SYTL4 (Synaptotagmin like 4) in Sus scrofa

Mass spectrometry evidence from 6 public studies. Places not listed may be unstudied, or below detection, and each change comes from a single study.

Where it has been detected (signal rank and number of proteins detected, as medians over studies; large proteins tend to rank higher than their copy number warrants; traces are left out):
• pituitary gland [rank 380 of 6400 (1 study)]
• stomach fundus [rank 620 of 2400 (1 study)]
• pancreas [rank 3000 of 6500 (2 studies, 2700 to 3400)]
• anterior pituitary cells [rank 3400 of 6400 (1 study)]
• pancreatic ductal organoids [rank 3900 of 8300 (1 study)]